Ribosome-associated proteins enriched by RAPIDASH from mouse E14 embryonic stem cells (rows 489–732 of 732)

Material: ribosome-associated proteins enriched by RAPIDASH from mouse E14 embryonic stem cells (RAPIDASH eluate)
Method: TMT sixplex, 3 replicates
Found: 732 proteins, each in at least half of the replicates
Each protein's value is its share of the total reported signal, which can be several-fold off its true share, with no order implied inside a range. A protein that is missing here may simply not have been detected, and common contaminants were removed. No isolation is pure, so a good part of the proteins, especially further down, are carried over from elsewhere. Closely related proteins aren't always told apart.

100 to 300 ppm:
Gene	Known location
Akap12	cytoplasm and cytoskeleton
Alyref	nucleus and cytoplasm
Aqr	nucleus and nucleoplasm
Arid1a	nucleus
Atp5mf	mitochondrion
Atp5mg	mitochondrion
Cd2bp2	cytoplasm and nucleus
Cdc5l	nucleus and cytoplasm
Cfl1	nucleus and cytoplasm
Cip2a	cytoplasm and chromosome
Clpx	mitochondrion
Csnk1a1	cytoplasm and cytoskeleton
Ctnna1	cytoplasm and cytoskeleton
Dbt	mitochondrion
Ddost	endoplasmic reticulum
Ddx39b/Ddx39a	nucleus and cytoplasm
Ddx3x/D1Pas1	cell membrane and nucleus
Dnaja2	membrane
Dync1li1	cytoplasm and chromosome
Eed	nucleus and chromosome
Eef1e1	cytoplasm and nucleus
Eif4e	cytoplasm and p-body
Elp1	cytoplasm and nucleus
Elp2	cytoplasm and nucleus
Erh	nucleus
Exosc2	cytoplasm and nucleus
Ezh2	nucleus and chromosome
Fbl	nucleus and nucleolus
Fmr1	cytoplasm and cytoplasmic ribonucleoprotein granule
Fxr2	cytoplasm and cytoplasmic ribonucleoprotein granule
Gapdh	cytoplasm and cytosol
Grwd1	nucleus and nucleolus
Hdlbp	cytoplasm and nucleus
Hmgb2	nucleus and chromosome
Hnrnpul2	nucleus
Ktn1	endoplasmic reticulum
Larp1	cytoplasm and cytoplasmic granule
Lig3	nucleus
Lrpprc	mitochondrion and nucleus
Lrrc59	microsome membrane and endoplasmic reticulum
Map1b	cytoplasm and cytoskeleton
Mcm2	nucleus and chromosome
Mcm4	nucleus and chromosome
Mre11	nucleus and chromosome
Mrpl10	mitochondrion
Mrpl48	mitochondrion
Mrpl50	mitochondrion
Mrps15	mitochondrion
Mrps16	mitochondrion
Mrps18a	mitochondrion
Mrps25	mitochondrion
Mrps26	mitochondrion
Mrps28	mitochondrion
Mrps31	mitochondrion
Msh2	nucleus and chromosome
Mtdh	endoplasmic reticulum and nucleus
Myo1c	cytoplasm and nucleus
Naa15	cytoplasm and nucleus
Ndufa10	mitochondrion
Ndufa5	mitochondrion
Ndufs3	mitochondrion
Nmt2	cytoplasm and membrane
Nop2	nucleus and nucleolus
Nop56	nucleus and nucleolus
Npm3	nucleus and nucleolus
Nufip1	nucleus
Ola1	cytoplasm and nucleus
Pdcd4	nucleus and cytoplasm
Pgam5	mitochondrion
Plaa	nucleus and cytoplasm
Polr1d	nucleus and nucleolus
Polr2b	nucleus
Ppp4c	cytoplasm and nucleus
Prpf3	nucleus
Prpsap2	
Purb/Purg	nucleus
Ranbp9/Ranbp10	cytoplasm and cell membrane
Rbm28	nucleus and nucleolus
Rfc3	nucleus
Rfc4	nucleus
Rpap3	
Rpn1	endoplasmic reticulum
Sart3	nucleus and nucleoplasm
Sec61a1/Sec61a2	endoplasmic reticulum
Seh1l	chromosome and centromere
Smarca4	nucleus
Smarca5	nucleus and chromosome
Smarcad1	nucleus and chromosome
Smc4	nucleus and cytoplasm
Srp9	cytoplasm
Srrm1	nucleus
Suz12	nucleus and chromosome
Tdh	mitochondrion
Tmpo	nucleus and chromosome
Tnpo3	nucleus and cytoplasm
Ubr4	cytoplasm and cytoskeleton
Uchl5	cytoplasm and nucleus
Wdtc1	
Yars1	cytoplasm and nucleus
Zcchc8	nucleus and nucleoplasm
Zfr	nucleus and cytoplasm

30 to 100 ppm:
Gene	Known location
Adrm1	cytoplasm and nucleus
Aifm1	mitochondrion and cytoplasm
Ap2m1	cell membrane and membrane
Armc8	nucleus and cytoplasm
Atp5me	mitochondrion
Atp5pf	mitochondrion
Atxn10	cytoplasm and perinuclear region
Capza1	cytoplasm and cytoskeleton
Cdc16	
Cdc23	
Chtop	nucleus and nucleolus
Clta	cytoplasmic vesicle membrane and membrane
Cnot9	nucleus and cytoplasm
Cox5b	mitochondrion
Cpsf2	nucleus
Ctnnb1/Jup	cytoplasm and nucleus
Cul2	nucleus
Dctn2	cytoplasm and cytoskeleton
Dkc1	nucleus and nucleolus
Dnaja3	mitochondrion and cytoplasm
Dynll1	cytoplasm and cytoskeleton
Dynlt1	Golgi and cytoplasm
Edc4	cytoplasm and p-body
Eif2a	
Eno1	cytoplasm and cell membrane
Erlin2/Erlin1	endoplasmic reticulum
Exosc10	cytoplasm and nucleus
Exosc5	nucleus and nucleolus
FAM120A	cytoplasm and cell membrane
Fam98a	
Farsa	cytoplasm
Flna	cytoplasm and cell cortex
Gar1	nucleus and nucleolus
Hnrnpdl	nucleus and cytoplasm
Hspa4	cytoplasm
Hspe1	mitochondrion
Htatsf1	nucleus and chromosome
Ifrd2	
Ints6	nucleus and chromosome
Ipo11	cytoplasm and nucleus
Jarid2	nucleus
Knop1	nucleus and nucleolus
Kntc1	cytoplasm and nucleus
Kpna3	cytoplasm and nucleus
Luc7l	
Matr3	nucleus
Mbd3	nucleus and chromosome
Mrpl12	mitochondrion
Mrpl14	mitochondrion
Mrpl18	mitochondrion
Mrpl22	mitochondrion
Mrpl23	mitochondrion
Mrpl4	mitochondrion
Mrpl52	mitochondrion
Mrpl58	mitochondrion
Mrps7	mitochondrion
Mtco2	mitochondrion
Mtor	lysosome and endoplasmic reticulum
Mvp	cytoplasm and nucleus
Myl6	
Naa50	cytoplasm and nucleus
Nap1l4	nucleus and cytoplasm
Ncapd2	nucleus and cytoplasm
Ncbp1	nucleus and cytoplasm
Ndufa12	mitochondrion
Ndufa4	mitochondrion
Ndufa8	mitochondrion
Ndufa9	mitochondrion
Ndufb9	mitochondrion
Ndufs8	mitochondrion
Nip7	nucleus and nucleolus
Nme2/Nme1	cytoplasm and cell projection
Numa1	nucleus and nucleoplasm
Nup107	nucleus and nuclear pore complex
Nup133	nucleus and nuclear pore complex
Nup98	nucleus and nuclear pore complex
Pafah1b1	cytoplasm and cytoskeleton
Paics	
Pbdc1	
Pcbp2/Pcbp3	nucleus and cytoplasm
Pcm1	cytoplasm and cytoskeleton
Pes1	nucleus and nucleolus
Plrg1	nucleus
Polr1c	nucleus and cytoplasm
Polr2a	nucleus and cytoplasm
Polr2c	nucleus
Polr2e	nucleus and nucleolus
Prdx1	cytoplasm
Prps2	
Pycr2/Pycr1	cytoplasm and mitochondrion
Rbm14	nucleus and nucleolus
Rbm8a	nucleus and cytoplasm
Rbpj	nucleus and cytoplasm
Rnps1	nucleus and cytoplasm
Rpn2	endoplasmic reticulum
Rpp30	nucleus and nucleolus
Rrbp1	endoplasmic reticulum
RTRAF	nucleus and cytoplasm
Sdad1	nucleus and nucleolus
Sf3a1	nucleus
Sfpq	nucleus and cytoplasm
Sin3a	nucleus and nucleolus
Skic8	nucleus and cytoplasm
Smarcb1	nucleus
Smarcd1/Smarcd3/Smarcd2	nucleus
Smarce1	nucleus
Snrnp40	nucleus
Snrpa1	nucleus
Snrpd1	cytoplasm and cytosol
Srp14	cytoplasm
Srp68	cytoplasm and nucleus
St13	cytoplasm
Surf4	endoplasmic reticulum and Golgi
Tecr	endoplasmic reticulum
Timeless	nucleus and chromosome
Trip12	nucleus and nucleoplasm
Tuba4a	cytoplasm and cytoskeleton
Tubg2/Tubg1	cytoplasm and cytoskeleton
U2af1	nucleus
Ubap2l	nucleus and chromosome
Umps	
Uqcrb	mitochondrion
Wdr18	nucleus and nucleolus
Xpo4	cytoplasm and nucleus
Xpo7	cytoplasm and nucleus
Xpot	nucleus and cytoplasm
Xrcc6	nucleus and chromosome
Xrn2	nucleus and nucleolus
Ywhaq	cytoplasm

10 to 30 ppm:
Gene	Known location
Cdk13/Cdk12	nucleus
Dnpep	cytoplasm
Exosc3	cytoplasm and nucleus
Gfm1	mitochondrion
Gid8	cytoplasm and nucleus
Gnl2	nucleus and nucleolus
Ints1	nucleus
Ndufb10	mitochondrion
Pfdn2	nucleus and cytoplasm
Psme3	nucleus and cytoplasm
Rbbp5	nucleus
Rbpms2/Rbpms	cytoplasm and nucleus
Uri1	nucleus and cytoplasm
Ybx3	cytoplasm and nucleus